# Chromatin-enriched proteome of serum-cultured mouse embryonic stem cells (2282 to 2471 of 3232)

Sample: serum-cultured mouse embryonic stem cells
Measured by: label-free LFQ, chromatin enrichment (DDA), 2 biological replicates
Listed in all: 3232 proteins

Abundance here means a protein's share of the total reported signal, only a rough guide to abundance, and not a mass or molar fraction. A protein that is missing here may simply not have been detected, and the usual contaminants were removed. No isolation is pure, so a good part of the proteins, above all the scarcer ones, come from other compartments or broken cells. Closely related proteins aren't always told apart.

| symbol | protein | amount (ppm) | usual location |
| --- | --- | --- | --- |
| Sms | Spermine synthase | 13 |  |
| Mphosph6 | M-phase phosphoprotein 6 | 13 | nucleus and nucleolus |
| Cops6 | COP9 signalosome complex subunit 6 | 13 | cytoplasm and nucleus |
| Rsrc1 | Serine/Arginine-related protein 53 | 13 | nucleus and cytoplasm |
| Ythdf1 | YTH domain-containing family protein 1 | 13 | cytoplasm and p-body |
| Ahnak2 | AHNAK nucleoprotein 2 | 13 |  |
| Cep131 | Centrosomal protein of 131 kDa | 13 | cytoplasm and cytoskeleton |
| Clasrp | CLK4-associating serine/arginine rich protein | 13 | nucleus and nucleoplasm |
| Nmnat1 | Nicotinamide/nicotinic acid mononucleotide adenylyltransferase 1 | 13 | nucleus and cytoplasm |
| Snx3 | Sorting nexin-3 | 13 | early endosome and cytoplasmic vesicle |
| Ybx3 | Y-box-binding protein 3 | 13 | cytoplasm and nucleus |
| Eif3m | Eukaryotic translation initiation factor 3 subunit M | 13 | cytoplasm |
| Cic | Protein capicua homolog | 13 | nucleus |
| Acd | Adrenocortical dysplasia protein | 13 | nucleus and chromosome |
| Taf1a | TATA box-binding protein-associated factor RNA polymerase I subunit A | 13 | nucleus and nucleolus |
| Zbtb44 | Zinc finger and BTB domain-containing protein 44 | 13 | nucleus |
| Bcl7c | B-cell CLL/lymphoma 7 protein family member C | 13 |  |
| Zbed6 | Zinc finger BED domain-containing protein 6 | 13 | nucleus and nucleolus |
| Eppk1 | Epiplakin | 13 | cytoplasm and cytoskeleton |
| 4930522L14Rik | RIKEN cDNA 4930522L14 gene | 13 |  |
| Clspn | Claspin | 13 | nucleus |
| Nde1 | Nuclear distribution protein nudE homolog 1 | 13 | cytoplasm and cytoskeleton |
| Palb2 | Partner and localizer of BRCA2 | 13 | nucleus |
| Cbfa2t2 | Protein CBFA2T2 | 13 | nucleus |
| Ppm1d | Protein phosphatase 1D | 13 | nucleus and cytoplasm |
| Pum1 | Pumilio homolog 1 | 13 | cytoplasm and p-body |
| Tmem265 | Transmembrane protein 265 | 13 |  |
| Nob1 | RNA-binding protein NOB1 | 13 | nucleus |
| Tfdp1 | Transcription factor Dp-1 | 13 | nucleus and cytoplasm |
| Ctps1 | CTP synthase 1 | 13 | cytoplasm and cytosol |
| Impdh2 | Inosine-5'-monophosphate dehydrogenase 2 | 13 | cytoplasm and nucleus |
| Zfp1 | Zinc finger protein 1 | 12 | nucleus |
| Rab18 | Ras-related protein Rab-18 | 12 | endoplasmic reticulum and Golgi |
| Cul4a | Cullin-4A | 12 |  |
| Phf2 | Lysine-specific demethylase PHF2 | 12 | nucleus and nucleolus |
| Casp8ap2 | CASP8-associated protein 2 | 12 | cytoplasm and nucleus |
| Copb2 | Coatomer subunit beta' | 12 | cytoplasm and cytosol |
| Recql | ATP-dependent DNA helicase Q1 | 12 | nucleus |
| Rab11b/Rab11a | Ras-related protein Rab-11B | 12 | recycling endosome membrane and cytoplasmic vesicle |
| Ptms | Parathymosin | 12 |  |
| Ncoa2 | Nuclear receptor coactivator 2 | 12 | nucleus |
| Snx2 | Sorting nexin-2 | 12 | early endosome membrane and cell projection |
| Cdyl | Chromodomain Y-like protein | 12 | nucleus and chromosome |
| Ide | Insulin-degrading enzyme | 12 | cytoplasm and cytosol |
| Msantd2 | Myb/SANT-like DNA-binding domain-containing protein 2 | 12 |  |
| Ccz1 | Vacuolar fusion protein CCZ1 homolog | 12 | lysosome |
| Ubr1 | E3 ubiquitin-protein ligase UBR1 | 12 | cytoplasm and cytosol |
| Mtpn | Myotrophin | 12 | cytoplasm and nucleus |
| Mark2 | Serine/threonine-protein kinase MARK2 | 12 | cell membrane and lateral cell membrane |
| Iars1 | Isoleucine--tRNA ligase, cytoplasmic | 12 | cytoplasm and cytosol |
| Capg | Macrophage-capping protein | 12 | nucleus and cytoplasm |
| Copa | Coatomer subunit alpha | 12 | cytoplasm and Golgi |
| Rai1 | Retinoic acid-induced protein 1 | 12 | cytoplasm and nucleus |
| Itsn1 | Intersectin-1 | 12 | endomembrane system and synapse |
| Mau2 | MAU2 chromatid cohesion factor homolog | 12 | nucleus and nucleoplasm |
| Gins1 | DNA replication complex GINS protein PSF1 | 12 | nucleus and chromosome |
| Vps36 | Vacuolar protein-sorting-associated protein 36 | 12 | cytoplasm and endosome |
| Blvrb | Flavin reductase (NADPH) | 12 | cytoplasm |
| Unc45a | Protein unc-45 homolog A | 12 | cytoplasm and perinuclear region |
| Cacul1 | CDK2-associated and cullin domain-containing protein 1 | 12 |  |
| Pdlim7 | PDZ and LIM domain protein 7 | 12 | cytoplasm and cytoskeleton |
| Napg | Gamma-soluble NSF attachment protein | 12 | membrane and Golgi |
| Osgep | tRNA N6-adenosine threonylcarbamoyltransferase | 12 | cytoplasm and nucleus |
| Armc8 | Armadillo repeat-containing protein 8 | 12 | nucleus and cytoplasm |
| Pbdc1 | Protein PBDC1 | 12 |  |
| Zgpat | Zinc finger CCCH-type with G patch domain-containing protein | 12 | nucleus |
| Znf865 | Zinc finger protein 865 | 12 | nucleus |
| Psma1 | Proteasome subunit alpha type-1 | 12 | cytoplasm and nucleus |
| Dnajc2 | DnaJ homolog subfamily C member 2 | 12 | nucleus and cytoplasm |
| Ptpa | Serine/threonine-protein phosphatase 2A activator | 12 | cytoplasm and nucleus |
| Lefty1/Lefty2 | Left-right determination factor 1 | 12 | secreted |
| Ecpas | Proteasome adapter and scaffold protein ECM29 | 12 | endoplasmic reticulum and endosome |
| Rab5b | Ras-related protein Rab-5B | 12 | cell membrane and early endosome membrane |
| Kdm1b | Lysine-specific histone demethylase 1B | 12 | nucleus and chromosome |
| Recql4 | ATP-dependent DNA helicase Q4 | 12 | cytoplasm and nucleus |
| Polr2j | DNA-directed RNA polymerase II subunit RPB11 | 12 | nucleus |
| Mpg | DNA-3-methyladenine glycosylase | 12 | cytoplasm and mitochondrion |
| Pcyt1a | Choline-phosphate cytidylyltransferase A | 11 | cytoplasm and cytosol |
| Wdr83 | WD repeat domain-containing protein 83 | 11 | cytoplasm and lysosome |
| Kat5 | Histone acetyltransferase KAT5 | 11 | nucleus and chromosome |
| Znf518a | Zinc finger protein 518A | 11 | nucleus |
| Naca | Nascent polypeptide-associated complex subunit alpha | 11 | cytoplasm and nucleus |
| Hars1 | Histidine--tRNA ligase, cytoplasmic | 11 | cytoplasm |
| Chrac1 | Chromatin accessibility complex protein 1 | 11 | nucleus |
| Pfdn5 | Prefoldin subunit 5 | 11 | nucleus |
| EU599041 |  | 11 |  |
| Chd6 | Chromodomain-helicase-DNA-binding protein 6 | 11 | nucleus and nucleoplasm |
| Dcaf7 | DDB1- and CUL4-associated factor 7 | 11 | cytoplasm and nucleus |
| Med26 | Mediator of RNA polymerase II transcription subunit 26 | 11 | nucleus |
| Klf3 | Krueppel-like factor 3 | 11 | nucleus |
| Zzz3 | ZZ-type zinc finger-containing protein 3 | 11 | nucleus |
| Cdc7 | Cell division cycle 7-related protein kinase | 11 | nucleus |
| Dusp12 | Dual specificity protein phosphatase 12 | 11 | nucleus and cytoplasm |
| Ermp1 | Endoplasmic reticulum metallopeptidase 1 | 11 | endoplasmic reticulum |
| Znf687 | Zinc finger protein 687 | 11 | cytoplasm and nucleus |
| Ccs | Copper chaperone for superoxide dismutase | 11 | cytoplasm |
| Ppp1r12c | Protein phosphatase 1 regulatory subunit 12C | 11 | cytoplasm and cytoskeleton |
| Cyb5r3 | NADH-cytochrome b5 reductase 3 | 11 | endoplasmic reticulum and mitochondrion |
| Bub1 | Mitotic checkpoint serine/threonine-protein kinase BUB1 | 11 | nucleus and chromosome |
| Arhgap19 | Rho GTPase-activating protein 19 | 11 |  |
| Rdh11 | Retinol dehydrogenase 11 | 11 | endoplasmic reticulum |
| Smarcc2 | SWI/SNF complex subunit SMARCC2 | 11 | nucleus |
| Kat14 | Cysteine-rich protein 2-binding protein | 11 | nucleus and cytoplasm |
| Tcf25 | Ribosome quality control complex subunit TCF25 | 11 | nucleus and cytoplasm |
| Golga2 | Golgin subfamily A member 2 | 11 | Golgi and endoplasmic reticulum |
| Tubb3 | Tubulin beta-3 chain | 11 | cytoplasm and cytoskeleton |
| Dapk3 | Death-associated protein kinase 3 | 11 | nucleus and pml body |
| Med8 | Mediator of RNA polymerase II transcription subunit 8 | 11 | nucleus |
| Crk | Adapter molecule crk | 11 | cytoplasm and cell membrane |
| Septin9 | Septin-9 | 11 | cytoplasm and cytoskeleton |
| Repin1 | DNA-binding protein REPIN1 | 11 | nucleus and cytoplasm |
| Gtf2ird1 | General transcription factor II-I repeat domain-containing protein 1 | 11 | nucleus |
| Melk | Maternal embryonic leucine zipper kinase | 11 | cell membrane |
| Rexo1 | RNA exonuclease 1 homolog | 11 | nucleus |
| Shmt2 | Serine hydroxymethyltransferase, mitochondrial | 11 | mitochondrion and cytoplasm |
| Stt3a | Dolichyl-diphosphooligosaccharide--protein glycosyltransferase subunit STT3A | 11 | endoplasmic reticulum |
| F6S6M1 |  | 11 |  |
| Mtmr7 | Phosphatidylinositol-3-phosphate phosphatase MTMR7 | 11 | cytoplasm and endomembrane system |
| Tango6 | Transport and Golgi organization protein 6 homolog | 11 | membrane |
| Drg2 | Developmentally-regulated GTP-binding protein 2 | 11 | nucleus and cytoplasm |
| Zng1 | Zinc-regulated GTPase metalloprotein activator 1 | 11 | nucleus |
| Dbi | Acyl-CoA-binding protein | 11 | endoplasmic reticulum and Golgi |
| Lss | Lanosterol synthase | 11 | endoplasmic reticulum |
| Gpatch11 | G patch domain-containing protein 11 | 11 | chromosome and centromere |
| Prrc2c | Protein PRRC2C | 10 | cytoplasm and stress granule |
| Hdac3 | Histone deacetylase 3 | 10 | nucleus and chromosome |
| Bcor | BCL-6 corepressor | 10 | nucleus |
| Faf2 | FAS-associated factor 2 | 10 | cytoplasm and lipid droplet |
| Ncoa6 | Nuclear receptor coactivator 6 | 10 | nucleus |
| Wasl | Actin nucleation-promoting factor WASL | 10 | cytoplasm and cytoskeleton |
| Dnm2 | Dynamin-2 | 10 | cytoplasm and cytoskeleton |
| Map1s | Microtubule-associated protein 1S | 10 | nucleus and cytoplasm |
| Rab10 | Ras-related protein Rab-10 | 10 | cytoplasmic vesicle membrane and Golgi |
| Gmnn | Geminin | 10 | cytoplasm and nucleus |
| Zfp978 | Zinc finger protein 978 | 10 |  |
| Aarsd1 | Alanyl-tRNA editing protein Aarsd1 | 10 | cytoplasm |
| Nr5a2 | Nuclear receptor subfamily 5 group A member 2 | 10 | nucleus and chromosome |
| Med29 | Mediator of RNA polymerase II transcription subunit 29 | 10 | nucleus |
| Clasp2 | CLIP-associating protein 2 | 10 | cytoplasm and cytoskeleton |
| Supt20h | Transcription factor SPT20 homolog | 10 |  |
| Smyd3 | Histone-lysine N-methyltransferase SMYD3 | 10 | cytoplasm and nucleus |
| Nkapd1 | NKAP domain containing 1 | 10 |  |
| Prdm15 | PR domain zinc finger protein 15 | 10 | nucleus |
| Traip | E3 ubiquitin-protein ligase TRAIP | 10 | nucleus and nucleoplasm |
| Pgm3 | Phosphoacetylglucosamine mutase | 10 |  |
| Wdr48 | WD repeat-containing protein 48 | 10 | nucleus and cytoplasm |
| Bag1 | BAG family molecular chaperone regulator 1 | 10 | nucleus and cytoplasm |
| Gbf1 | Golgi-specific brefeldin A-resistance guanine nucleotide exchange factor 1 | 10 | Golgi and endoplasmic reticulum |
| Vps72 | Vacuolar protein sorting-associated protein 72 homolog | 10 | nucleus |
| Pdxdc1 | Pyridoxal-dependent decarboxylase domain-containing protein 1 | 10 |  |
| Ccdc59 | Thyroid transcription factor 1-associated protein 26 | 10 | nucleus |
| Itpk1 | Inositol-tetrakisphosphate 1-kinase | 10 |  |
| Gnl1 | Guanine nucleotide-binding protein-like 1 | 10 |  |
| Stk38 | Serine/threonine-protein kinase 38 | 10 | nucleus and cytoplasm |
| Notch3 | Neurogenic locus notch homolog protein 3 | 10 | cell membrane and nucleus |
| Acss2 | Acetyl-coenzyme A synthetase, cytoplasmic | 10 | cytoplasm and cytosol |
| Epm2aip1 | EPM2A-interacting protein 1 | 10 | endoplasmic reticulum |
| Arhgap5 | Rho GTPase-activating protein 5 | 10 | cytoplasm and cell membrane |
| Cdc42 | Cell division control protein 42 homolog | 10 | cell membrane and midbody |
| Prr14l | Proline rich 14-like | 10 |  |
| Pfdn6 | Prefoldin subunit 6 | 10 |  |
| Gfpt1 | Glutamine--fructose-6-phosphate aminotransferase [isomerizing] 1 | 10 |  |
| Fbxo22 | F-box only protein 22 | 10 | cytoplasm and myofibril |
| Tbpl1 | TATA box-binding protein-like 1 | 10 | cytoplasm and nucleus |
| Lims1 | LIM and senescent cell antigen-like-containing domain protein 1 | 9.9 | cell junction and focal adhesion |
| Stxbp2 | Syntaxin-binding protein 2 | 9.9 |  |
| Dhx29 | ATP-dependent RNA helicase DHX29 | 9.9 | cytoplasm |
| Ccna2 | Cyclin-A2 | 9.9 | nucleus and cytoplasm |
| Nek7 | Serine/threonine-protein kinase Nek7 | 9.9 | nucleus and cytoplasm |
| Nutf2 | Nuclear transport factor 2 | 9.9 | cytoplasm and cytosol |
| Ube3c | Ubiquitin-protein ligase E3C | 9.9 |  |
| Ssbp3 | Single-stranded DNA-binding protein 3 | 9.8 | nucleus |
| Aim2 | Interferon-inducible protein AIM2 | 9.8 | cytoplasm and inflammasome |
| Prkaa1 | 5'-AMP-activated protein kinase catalytic subunit alpha-1 | 9.8 | cytoplasm and nucleus |
| Actr1a | Alpha-centractin | 9.8 | cytoplasm and cytoskeleton |
| Dnajc13 | DnaJ heat shock protein family (Hsp40) member C13 | 9.8 |  |
| Tpm4 | Tropomyosin alpha-4 chain | 9.8 | cytoplasm and cytoskeleton |
| Ddah2 | Putative hydrolase DDAH2 | 9.8 | cytoplasm and mitochondrion |
| Q3TTL0 | Uncharacterized protein C3orf38 homolog | 9.8 |  |
| Exoc8 | Exocyst complex component 8 | 9.7 | cytoplasm and perinuclear region |
| Bag3 | BAG family molecular chaperone regulator 3 | 9.7 | nucleus and cytoplasm |
| Casz1 | Zinc finger protein castor homolog 1 | 9.7 | nucleus |
| Fmr1 | Fragile X messenger ribonucleoprotein 1 | 9.7 | cytoplasm and cytoplasmic ribonucleoprotein granule |
| Foxp4 | Forkhead box protein P4 | 9.7 | nucleus |
| Net1 | Neuroepithelial cell-transforming gene 1 protein | 9.7 | cytoplasm and nucleus |
| Acaca | Acetyl-CoA carboxylase 1 | 9.7 | cytoplasm and cytosol |
| Prrc2b | Proline-rich coiled-coil 2B | 9.7 |  |
| Rnpc3 | RNA-binding region-containing protein 3 | 9.6 | nucleus |
| Twf2 | Twinfilin-2 | 9.6 | cytoplasm and cytoskeleton |
| Tubg1/Tubg2 | Tubulin gamma-1 chain | 9.5 | cytoplasm and cytoskeleton |